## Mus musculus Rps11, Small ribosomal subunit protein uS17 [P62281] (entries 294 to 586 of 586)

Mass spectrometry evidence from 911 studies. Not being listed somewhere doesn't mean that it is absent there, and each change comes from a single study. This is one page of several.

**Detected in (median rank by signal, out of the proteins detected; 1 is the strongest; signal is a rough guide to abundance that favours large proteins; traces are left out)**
  brain: no. 880 of 5000 (43 studies, middle half 590 to 1300)
  primary hepatocytes: no. 910 of 4900 (2 studies, 520 to 1300)
  spleen T cells: no. 750 of 3300 (1 study)
  cerebral cortex: no. 870 of 4400 (16 studies, middle half 600 to 1200)
  monocytic MDSCs: no. 570 of 1900 (1 study)
  heart left ventricle: no. 710 of 2900 (7 studies, 230 to 1000)
  cortico-hippocampal neurons: no. 820 of 3800 (1 study)
  mini-oocytes: no. 1000 of 6000 (1 study)
  forebrain: no. 920 of 4700 (2 studies, 880 to 960)
  lung fibroblasts: no. 1100 of 7100 (1 study)
  hippocampus: no. 860 of 4100 (43 studies, middle half 690 to 1100)
  skeletal muscle fibers: no. 550 of 1700 (2 studies, 300 to 790)
  circle of Willis: no. 860 of 4000 (1 study)
  embryonic heart ventricle: no. 310 of 500 (1 study)
  lung neutrophils: no. 880 of 4000 (2 studies, 570 to 1200)
  diaphragm: no. 1100 of 6100 (1 study)
  cornea (Mus musculus with Homo sapiens): no. 400 of 830 (1 study)
  heart: no. 860 of 3700 (31 studies, middle half 580 to 1200)
  aorta: no. 850 of 3600 (5 studies, 540 to 1100)
  1-cell embryo: no. 640 of 2000 (2 studies, 320 to 960)
  tear fluid: no. 540 of 1300 (2 studies, 410 to 670)
  striatum: no. 1100 of 4900 (10 studies, middle half 750 to 1400)
  liver endothelial cells: no. 980 of 4100 (1 study)
  superior mesenteric artery: no. 760 of 2400 (1 study)
  sciatic nerve: no. 1200 of 5500 (6 studies, 310 to 1600)
  cortical cultures: no. 820 of 2700 (2 studies, 720 to 920)
  triceps brachii muscle: no. 720 of 2000 (1 study)
  full-grown oocytes: no. 780 of 2200 (1 study)
  spinal cord: no. 980 of 3300 (5 studies, 510 to 1400)
  cardiomyocytes: no. 740 of 1800 (3 studies, 660 to 830)
  dentate gyrus: no. 1100 of 3800 (2 studies, 400 to 1800)
  cortex: no. 880 of 2500 (3 studies, 710 to 920)
  ML-1 cells: no. 1500 of 7000 (1 study)
  hypothalamus: no. 1200 of 3900 (9 studies, middle half 790 to 2100)
  peripheral nerve: no. 1000 of 2900 (1 study)
  cortical cultures (Mus musculus with Human alphaherpesvirus 1): no. 1200 of 4100 (1 study)
  blood myeloid cells: no. 1500 of 6000 (1 study)
  2-cell embryo: no. 830 of 1800 (2 studies, 570 to 1100)
  cochlea: no. 710 of 1300 (1 study)
  cone photoreceptors: no. 680 of 1100 (1 study)
  intestinal villus: no. 650 of 1000 (1 study)
  trachea: no. 750 of 1300 (1 study)
  intestinal crypt (Paneth cell-enriched): no. 680 of 1000 (1 study)
  urine: no. 990 of 2000 (1 study)
  sperm: no. 1500 of 4200 (3 studies, 1200 to 1600)
  astrocytes: no. 1900 of 6800 (2 studies, 1500 to 2400)
  blood plasma: no. 1200 of 2400 (1 study)
  cecal contents (microbial community with Mus musculus): no. 1000 of 1800 (1 study)
  nucleus accumbens: no. 1100 of 1900 (3 studies, 870 to 1900)
  corpus callosum: no. 1800 of 5100 (2 studies, 1700 to 1900)
  rectus femoris muscle: no. 1400 of 2700 (1 study)
  oocytes and preimplantation embryos: no. 1400 of 2600 (1 study)
  hippocampal slice culture: no. 1200 of 1800 (1 study)
  dorsal root ganglion macrophages: no. 1200 of 1900 (1 study)
  gonadal adipose tissue: no. 2200 of 6400 (1 study)
  cerebrospinal fluid: no. 1300 of 2000 (2 studies, 1100 to 1500)
  mixed forebrain culture: no. 1700 of 3300 (1 study)
  heart infarct border zone: no. 2000 of 2900 (1 study)

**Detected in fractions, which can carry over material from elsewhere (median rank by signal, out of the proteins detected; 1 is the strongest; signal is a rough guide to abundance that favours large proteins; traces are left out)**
  neocortex, polysomes: no. 11 of 2000 (1 study)
  neocortex, 80S ribosomes: no. 17 of 2200 (1 study)
  induced regulatory T cells, cell surface: no. 26 of 2400 (1 study)
  embryonic stem cells, ribosome-associated proteins: no. 15 of 730 (1 study)
  embryonic tissues, ribosomes: no. 15 of 570 (1 study)
  cerebral cortex, cytosol: no. 57 of 8200 (1 study)
  C2C12 cells, cytoplasm: no. 61 of 6900 (1 study)
  embryonic stem cells, ribosome pellet: no. 24 of 730 (1 study)
  forebrain, ribosome-enriched fraction: no. 18 of 400 (1 study)
  stem cells, chromatin: no. 59 of 4300 (1 study)
  hepatic stellate cells, cytosol: no. 52 of 3100 (1 study)
  MC3T3-E1 cells, matrix vesicles: no. 41 of 1600 (1 study)
  pluripotent stem cells, chromatin: no. 80 of 5600 (1 study)
  testis, 80S ribosomes: no. 40 of 1400 (1 study)
  hippocampus, cytosol: no. 99 of 7800 (1 study)
  embryonic stem cells, mitotic chromosomes: no. 71 of 3100 (1 study)
  frontal cortex, synaptosomes: no. 77 of 3000 (1 study)
  macrophages, ribosomes: no. 55 of 1400 (1 study)
  cortical neuron soma, soma: no. 110 of 5800 (1 study)
  Engelbreth-Holm-Swarm sarcoma, extracellular matrix: no. 61 of 1600 (1 study)
  kidney, ribosomes: no. 28 of 310 (1 study)
  GT1-7 cells, light organelle pellet: no. 97 of 3500 (1 study)
  small intestinal epithelial cells, cytosol: no. 120 of 4900 (1 study)
  J774 macrophages, light membranes: no. 97 of 3100 (1 study)
  GT1-7 cells, mitochondria: no. 110 of 3400 (1 study)
  mesothelial cells, cytosol: no. 120 of 4200 (1 study)
  embryonic stem cells, cytosol: no. 110 of 3300 (1 study)
  leptotene/zygotene spermatocytes, chromatin: no. 82 of 1700 (1 study)
  cancer-associated fibroblasts, culture medium: no. 120 of 3400 (1 study)
  cerebral cortex, synaptosomes: no. 200 of 8100 (1 study)
  RAW264.7 osteoclast-like cells, extracellular vesicles: no. 55 of 610 (1 study)
  bone marrow-derived dendritic cells, phagosomes: no. 110 of 2300 (1 study)
  C2C12 cells, nucleus: no. 190 of 5800 (1 study)
  bone marrow, cytoplasm: no. 220 of 7300 (1 study)
  cytotoxic T cells, culture medium: no. 81 of 1000 (1 study)
  liver, ribosomes: no. 45 of 280 (1 study)
  hepatic stellate cells, membranes: no. 170 of 3900 (1 study)
  brown adipocytes, mitochondria: no. 160 of 3200 (1 study)
  mesothelial cells, membranes: no. 210 of 6000 (1 study)
  B16-F10 cells, protein aggregates: no. 100 of 1400 (1 study)
  embryonic stem cells, nucleus: no. 200 of 4200 (3 studies, 150 to 270)
  brain, nucleus: no. 180 of 3100 (1 study)
  small intestinal epithelial cells, membranes: no. 260 of 6400 (1 study)
  iKras PDAC cells, OOPS organic phase: no. 170 of 2600 (1 study)
  iKras PDAC cells, RNA-bound proteins (OOPS interface): no. 160 of 2200 (1 study)
  Neuro-2a cells, insoluble fraction: no. 95 of 800 (1 study)
  liver, nucleus: no. 180 of 2800 (1 study)
  Matrigel, extracellular matrix: no. 76 of 460 (1 study)
  4T1 cells, small extracellular vesicles: no. 220 of 3300 (2 studies, 150 to 290)
  embryonic fibroblasts, chromatin gradient fraction 2: no. 170 of 1900 (1 study)
  T-cell blasts, exosomes: no. 220 of 3100 (1 study)
  SCLC cells, extracellular vesicles: no. 190 of 2300 (1 study)
  embryonic stem cells, acid-extracted histones: no. 110 of 720 (2 studies, 59 to 160)
  brain, RNA-bound proteins (XRNAX): no. 100 of 670 (1 study)
  heart left ventricle, soluble fraction: no. 250 of 3800 (1 study)
  heart, decellularized extracellular matrix: no. 210 of 2600 (1 study)
  brain microvessels, microvascular fragments: no. 420 of 9100 (1 study)
  bronchoalveolar lavage fluid, extracellular vesicles: no. 81 of 330 (1 study)
  liver, extracellular matrix: no. 240 of 2800 (1 study)
  bone marrow c-Kit+ cells, culture medium: no. 150 of 1000 (1 study)
  inferior colliculus, synaptosome-enriched P2 fraction: no. 320 of 4700 (1 study)
  brain, pericentric heterochromatin: no. 250 of 2800 (1 study)
  liver, membranes: no. 280 of 3500 (1 study)
  retina photoreceptor segments, photoreceptor segments: no. 270 of 3000 (1 study)
  epiblast stem cells, chromatin: no. 310 of 4000 (1 study)
  cortical neurons, membranes: no. 220 of 1900 (1 study)
  brain, extracellular vesicles: no. 240 of 2300 (2 studies, 150 to 340)
  embryonic fibroblasts, membranes: no. 320 of 3700 (1 study)
  Neuro-2a cells, soluble fraction: no. 190 of 1300 (1 study)
  tail tendon, soluble fraction: no. 270 of 2600 (1 study)
  splenic dendritic cells, intracellular compartment: no. 210 of 1500 (1 study)
  4T1 cells, extracellular vesicles: no. 180 of 1100 (1 study)
  pancreas, peptide fraction (molecular weight cut-off filtrate): no. 120 of 510 (1 study)
  brain, ribosomes: no. 100 of 340 (1 study)
  liver, mitochondria: no. 280 of 2500 (2 studies, 240 to 310)
  E0771 LM2 cells, plasma membrane: no. 320 of 3300 (1 study)
  liver, nuclear extract: no. 460 of 6500 (1 study)
  pancreatic cancer cell lines, culture medium: no. 150 of 650 (1 study)
  C2C12 myotubes, culture medium: no. 200 of 1200 (1 study)
  embryonic fibroblasts, chromatin gradient fraction 3: no. 180 of 990 (1 study)
  cytotoxic T cells, extracellular vesicles: no. 230 of 1500 (1 study)
  liver, pericentric heterochromatin: no. 280 of 2100 (1 study)
  MH-S cells, extracellular vesicles: no. 410 of 4300 (1 study)
  pachytene/diplotene/diakinesis spermatocytes, chromatin: no. 280 of 2000 (1 study)
  MIN6 cells, extracellular vesicles: no. 200 of 1100 (1 study)
  T-cell blasts, T-cell immunological synaptosomes: no. 370 of 3300 (1 study)
  bone marrow neutrophils, neutrophil extracellular traps: no. 440 of 4600 (1 study)
  embryonic stem cells, chromatin: no. 370 of 3400 (6 studies, 150 to 570)
  embryonic fibroblasts, chromatin gradient fraction 4: no. 280 of 1900 (1 study)
  liver, post-nuclear supernatant: no. 400 of 3800 (1 study)
  hepatocytes, culture medium: no. 240 of 1400 (1 study)
  dental epithelium, nucleus: no. 300 of 2000 (1 study)
  RAW264.7 cells, culture medium: no. 180 of 680 (1 study)
  tail tendon, high salt/SDS extract: no. 230 of 1100 (1 study)
  retina, membranes: no. 450 of 4200 (1 study)
  4T1 cells, big extracellular vesicles: no. 170 of 620 (1 study)
  bone marrow neutrophils, neutrophil extracellular traps (Mus musculus with SFTS virus): no. 450 of 4200 (1 study)
  embryonic fibroblasts, cytoplasm: no. 320 of 2000 (1 study)
  RAW264.7 cells, exosomes: no. 200 of 790 (1 study)
  adipocytes, extracellular vesicles: no. 300 of 1800 (1 study)
  3T3-J2 fibroblasts, culture medium: no. 240 of 1100 (1 study)
  brown adipose tissue, mitochondria: no. 490 of 4300 (1 study)
  embryonic stem cells, nuclear extract: no. 430 of 3200 (2 studies, 380 to 480)
  brain endothelial cells, culture medium: no. 340 of 2000 (1 study)
  bone marrow-derived macrophages, culture medium: no. 270 of 1200 (1 study)
  RAW264.7 cells, phagosomes: no. 410 of 2800 (1 study)
  liver, cytoplasm: no. 640 of 6600 (1 study)
  pancreas, extracellular matrix-enriched fraction: no. 290 of 1200 (1 study)
  bone marrow, membranes: no. 780 of 8500 (1 study)
  splenic dendritic cells, plasma membrane: no. 310 of 1400 (1 study)
  retina outer nuclear layer, outer nuclear layer: no. 480 of 3200 (1 study)
  hippocampus, synaptosomes: no. 480 of 3100 (3 studies, 160 to 710)
  dermal microvascular endothelial cells, extracellular vesicles: no. 500 of 3300 (1 study)
  RAW264.7 cells, extracellular vesicles: no. 270 of 930 (1 study)
  spleen, integral membranes: no. 420 of 2200 (1 study)
  hippocampus, soluble fraction: no. 340 of 1500 (1 study)
  early differentiated embryonic stem cells, chromatin: no. 590 of 4200 (1 study)
  brain endothelial cells, extracellular vesicles: no. 670 of 4900 (1 study)
  pancreas, soluble fraction: no. 610 of 4000 (1 study)
  fibroblasts, culture medium: no. 430 of 1900 (2 studies, 320 to 530)
  astrocytes, culture medium: no. 600 of 3400 (1 study)
  9091 pancreatic cancer cells, culture medium: no. 550 of 2700 (1 study)
  liver, extracellular vesicles: no. 390 of 1400 (1 study)
  striatum, synaptic membranes: no. 580 of 3000 (1 study)
  spinal cord, insoluble fraction: no. 660 of 3800 (1 study)
  heart, mitochondria: no. 460 of 1700 (1 study)
  8661 pancreatic cancer cells, culture medium: no. 580 of 2600 (1 study)
  heart, membranes: no. 720 of 3800 (2 studies, 390 to 1000)
  gastrocnemius muscle, soluble fraction: no. 780 of 4300 (1 study)
  cerebellum, synaptic membranes: no. 670 of 3000 (1 study)
  lung, nuclear extract: no. 1100 of 7400 (1 study)
  MC38 cells, culture medium: no. 520 of 1800 (1 study)
  intestinal organoids, mitochondria: no. 650 of 2700 (1 study)
  primary myoblasts, cytoplasm: no. 800 of 3800 (1 study)
  kidney, nuclear extract: no. 1200 of 7200 (1 study)
  skeletal muscle, soluble fraction: no. 780 of 3100 (1 study)
  gonadal white adipocytes, culture medium: no. 1200 of 6900 (1 study)
  prefrontal cortex, synaptic membranes: no. 830 of 3100 (1 study)
  hippocampus, synaptic membranes: no. 870 of 2900 (1 study)
  cerebral cortex, synaptoneurosomes: no. 1800 of 8600 (1 study)
  striatum, synaptosomes: no. 1800 of 7800 (1 study)

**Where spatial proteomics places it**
  ribosome: kidney, liver, tibialis anterior muscle

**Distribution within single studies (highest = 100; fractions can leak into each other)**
  blastocyst 100, morula 70, germinal vesicle oocytes 27, metaphase II oocytes 23, down to 2-cell embryo 8
  liver 100, kidney 43, brain 40
  thymus 100, spleen 85, lung 22, kidney 8
  blastocyst 100, morula 64, 8-cell embryo 39, MII oocytes 27, down to late 2-cell embryo 19
  liver 100, kidney 53, brain 31
  small intestine 100, stomach 59, bone marrow 56, liver 55, down to subcutaneous white adipose tissue 10
  dorsal root ganglion 100, paw skin 66, dorsal spinal cord 32, sciatic nerve 16
  fractions of neural stem cells: cytosol 100, whole 54, nucleus 13
  fractions of 4T1 cells: 2800 g pellet 100, small extracellular vesicles 93, large extracellular vesicles 81, blebbisomes 15, down to motile vesicles 3

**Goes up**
  8-cell embryo vs 4-cell embryo, in mouse oocytes and preimplantation embryos: 1.9× (n=3)
  high-fat diet vs normal chow diet, in aorta arch of adult male Ldlr-/- mice: 1.5× (n=5)
  high-fat diet vs regular chow diet, 3 months, in aorta of Ldlr-deficient mice: 1.7× (n=4)
  LPS + IL-4 stimulation vs naive, in primary B cells from mouse lymph nodes, activated in culture: 1.8× (n=3)
  activated vs naive, in primary B cells from mouse lymph nodes: 3.1× (n=3)
  LPS and IL-4 (24 h) vs naive, in CD19+ B cells sorted from lymph nodes of adult C57BL/6 mice: 2.1× (n=3)
  TLR9 ligand added vs none, in wild-type B cells stimulated with anti-IgM and anti-CD40, in splenic CD23+ B cells from mice, purified and stimulated in vitro: 1.4× (n=4)
  TLR9 ligand added vs none, in Rock1 knockout B cells stimulated with anti-IgM and anti-CD40, in splenic CD23+ B cells from mice, purified and stimulated in vitro: 1.4× (n=4)
  anti-CD40 + IL-4 (40 h) vs naive, in B cells purified from lymph nodes of adult C57BL/6 mice: 1.9× (n=3)
  anti-IgM (40 h) vs naive, in B cells purified from lymph nodes of adult C57BL/6 mice: 2.3× (n=3)
  anti-IgM + anti-CD40 (40 h) vs naive, in B cells purified from lymph nodes of adult C57BL/6 mice: 2.4× (n=3)
  anti-IgM + anti-CD40 + IL-4 (40 h) vs naive, in B cells purified from lymph nodes of adult C57BL/6 mice: 2.3× (n=3)
  anti-IgM + IL-4 (40 h) vs naive, in B cells purified from lymph nodes of adult C57BL/6 mice: 2× (n=3)
  blastocyst vs full-grown oocyte, in blastocysts from C57BL/6J female x PWK/PhJ male mice, cultured in vitro from 8-cell embryos vs full-grown oocytes of C57BL/6J female mice: 4.1× (n=2)
  PGN4.9 nanoadjuvant vs no nanoadjuvant, in IL-4-polarised macrophages, in bone marrow-derived macrophages from C57BL/6 mice differentiated in culture with M-CSF: 3.6× (n=3)
  Candida albicans infection (5 days) vs PBS injection, in flow-sorted bone marrow neutrophils of adult mice: 1.5× (n=3)
  CD3/CD28 stimulation for 48 h vs not stimulated, Foxk1 knockout, in CD8+ T cells from wild-type mice: 1.7× (n=4)
  neonatal vs normal-hearing adult, in cochleae of male BALB/c mice vs cochleae of adult male BALB/c mice: 2.8× (n=3)
  lysolecithin lesion at 7 dpi vs no injection, in corpus callosum of mice: 2× (n=4)
  lysolecithin lesion at 14 dpi vs no injection, in corpus callosum of mice: 1.5× (n=5)
  RAPIDASH eluate vs sucrose cushion pellet, in ribosome-associated proteins enriched by RAPIDASH from mouse E14 embryonic stem cells vs ribosome-containing sucrose cushion pellet from mouse E14 embryonic stem cells: 1.6× (n=3)
  medium from Atg7 knockout adipocytes vs medium from wild type adipocytes, both on high-fat diet, in medium conditioned for 24 h by gonadal white adipose tissue adipocytes from high-fat-diet-fed mice: 1.9× (n=4)
  wild-type Citrobacter rodentium infection vs uninfected, in intestinal epithelial cells isolated from the colon of mice: 1.4× (n=2)
  DEN-induced tumor vs nontumor tissue of DEN-treated mice, in mitochondria isolated from liver of adult C3H/HeJ mice: 1.6× (n=9)
  IgE and IL-33 vs untreated, in cultured primary mouse mast cells: 3.4× (n=4)
  IL-4 and IL-33 vs untreated, in cultured primary mouse mast cells: 3× (n=4)
  IgE, IL-4 and IL-33 vs untreated, in cultured primary mouse mast cells: 3.1× (n=4)
  morula vs 8-cell embryo, in mouse oocytes and pre-implantation embryos, zona pellucida removed: 4.1× (n=2)
  morula vs 8-cell embryo, in mouse oocytes and preimplantation embryos: 1.6× (n=3)
  24 h activation with anti-CD3/CD28 vs resting, young mice, in naive CD4+ T cells purified from spleens of mice: 2.2× (n=3)
  cycloheximide vs control, in mouse NIH/3T3 fibroblasts: 1.5× (n=4)
  24 h 2D culture of primary hepatocytes vs whole liver, in primary hepatocytes isolated from liver of adult male C57BL/6NTac mice and 2D-cultured vs liver of adult male C57BL/6NTac mice: 5.9× (n=8)
  activated (CD11a-positive) vs control (CD11a-negative) CD4+ T cells, in P2rx7 knockout mice, in flow-sorted splenic CD4+ T cells from Plasmodium chabaudi-infected mice at day 6 of infection: 1.7× (n=3)
  glutamatergic neuron-specific Fbxo7 knockout vs wild type, in synaptic membrane fraction from striatum of mice: 1.8× (n=3)

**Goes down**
  trametinib plus nintedanib (3 days) vs untreated, in secreted proteins in concentrated culture supernatant of mouse 9091 pancreatic cancer cells: 1.7× (n=3)
  trametinib plus nintedanib (7 days) vs untreated, in secreted proteins in concentrated culture supernatant of mouse 9091 pancreatic cancer cells: 1.6× (n=3)
  obese vs lean mice, ultracentrifugation-isolated AdEVs, in adipocyte-derived extracellular vesicles from epididymal white adipose tissue of male C57BL/6J mice, isolated by ultracentrifugation: 1.6× (n=4)
  MYCi361 vs untreated, both activated, in primary B cells from mouse lymph nodes: 1.6× (n=3)
  methyl beta-cyclodextrin (6 h) vs vehicle, in membrane fraction of bone marrow cells from INR leukemic mice cultured ex vivo: 1.7× (n=3)
  M1 polarisation vs M0, wild-type macrophages, in conditioned medium (secretome) of cultured wild-type mouse bone marrow-derived macrophages: 1.8× (n=4)
  4 weeks vs 1 week of age, in brain of C57BL/6J mice: 1.7× (n=9)
  PD184352 (2 uM) vs no inhibitor, both GP33-stimulated for 24 h, in CD8 T cells sorted from lymph nodes of P14 TCR-transgenic mice after in vitro peptide stimulation: 1.6× (n=3)
  ZNG1 mutant vs wild type, both with Beng50, in cultured mouse cells with mutant ZNG1 vs cultured mouse cells with wild-type ZNG1: 1.6× (n=4)
  2i + LIF medium vs serum + LIF medium, in chromatin purified by SPACE from 46C mouse embryonic stem cells: 1.6× (n=2)
  hypoxia (10% O2) 24 h vs normoxia, in mouse HL-1 cardiomyocyte cells: 1.5× (n=3)
  hypoxia (10% O2) 48 h vs normoxia, in mouse HL-1 cardiomyocyte cells: 1.5× (n=3)
  day 4 neutrophils vs day 0 progenitors, control cells, in neutrophils differentiated from mouse Hoxb8 cells for 4 days vs mouse Hoxb8 cell-derived progenitors, before differentiation: 2.6× (n=3)
  postnatal day 30 vs postnatal day 1, wild type, in whole lenses of postnatal day 30 C57BL/6J mice vs whole lenses of postnatal day 1 C57BL/6J mice: 1.4× (n=3)
  hepatocyte-specific HyD-LIR-Venus expression (Alb-Cre) vs HyD-LIR flox/flox control without Cre, in livers of 5-week-old HyD-LIR flox/flox mice: 1.6×
  high-fat diet vs normal chow diet, in liver of mice: 1.5× (n=8)
  450 mOsm/l medium vs 350 mOsm/l control, both at 37 °C, in quiescent primary lung fibroblasts from mice, grown to confluence in culture: 1.5× (n=2)
  lorlatinib vs DMSO, in mouse lung tumor-derived cells expressing Eml4-Alk variant 3: 1.5× (n=4)
  day 21 vs day 7 of osteogenic differentiation, in matrix vesicles isolated from extracellular matrix of MC3T3-E1 mouse osteoblast cultures: 2.2× (n=3)
  E15.5 vs E14, in neocortex lysate of CD-1 mice: 1.6× (n=3)
  IFN-γ activation vs resting, in phagosomes isolated from RAW264.7 mouse macrophages: 2.4× (n=3)
  LPS vs untreated, in ROSA control knockout cells, in RAW264.7-Dox-Cas9 mouse macrophage cells with Cas9 induced by doxycycline: 1.8× (n=3)
  p300/CBP double knockout (day 5) vs wild type, in tibialis anterior skeletal muscle of adult mice: 1.4× (n=3)
  zygotene vs leptotene spermatocytes, in sorted male germ cells from mouse testis: 1.6× (n=3)

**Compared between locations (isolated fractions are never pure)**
  MoVes vs small EVs, in extracellular vesicles from mouse 4T1 breast cancer cells: 31× lower (n=3)
  MoVes vs large EVs, in extracellular vesicles from mouse 4T1 breast cancer cells: 34× lower (n=3)
  brain capillary fraction vs whole brain lysate, in Mus musculus: 1.7× higher (n=4)
  dorsal spinal cord vs dorsal root ganglia, in Mus musculus: 2.9× lower (n=6)
  kidney vs brain, in Mus musculus: 1.7× higher (n=2)
  kidney vs liver, ZT4, in Mus musculus nuclear extract: 2.6× lower (n=3)
  kidney vs liver, ZT7, in Mus musculus nuclear extract: 3.9× lower (n=3)
  left atrium vs left ventricle, in heart tissue of mice: 1.7× lower (n=3)
  liver vs kidney, in Mus musculus: 1.4× higher (n=4)
  liver vs brain, in Mus musculus: 2.5× higher (n=2)
  liver vs brain, in Mus musculus: 3.2× higher (n=2)
  lung vs kidney, in Mus musculus: 2.3× higher (n=3)
  lung vs liver, in Mus musculus membranes: 2.3× lower (n=3)
  lung vs liver, ZT7, in Mus musculus nuclear extract: 5.8× lower (n=3)
  nucleus vs whole cell input, in mouse neural stem cells: 4× lower (n=4)
  nucleus vs cytosol, in mouse neural stem cells: 6.4× lower (n=4)
  sorted mast cells vs total peritoneal exudate cells, in Mus musculus: 2.9× lower (n=6)
  preCFU-E vs preMegE, both wild type, in Mus musculus: 1.5× higher (n=3)
  outer nuclear layer vs photoreceptor segments, in control mice, in Mus musculus: 2.1× lower (n=6)
  right atrium vs right ventricle, in heart tissue of mice: 1.7× lower (n=3)
  TIS vs parental cell lysate, in Mus musculus T-cell blasts: 2.7× lower (n=3)

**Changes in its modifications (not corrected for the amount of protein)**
  S67 phosphorylation (P62281): day 3 vs day 1 after plating, Erk1 R84H, in mouse NIH3T3 cell clones stably expressing human Erk1: 4.5× lower (n=3)
  S67 phosphorylation (P62281): BVD-523 vs no inhibitor, Erk1 R84S, day 3, in mouse NIH3T3 cell clones stably expressing human Erk1: 4.5× lower (n=3)
  S74 phosphorylation (P62281): etoposide (0.5 µM, 4 h) vs untreated, in mouse embryonic stem cells grown in SILAC medium: 1.8× lower (n=2)
  S74 and/or T78 phosphorylation (P62281): insulin (100 nM, 10 min) vs no insulin, in control cells, in mouse 3T3-L1 adipocytes differentiated in culture: 2× higher (n=6)
  S74 and/or T78 phosphorylation (P62281): TNF vs untreated, both insulin-stimulated, in mouse 3T3-L1 adipocytes differentiated in culture: 1.5× lower (n=4)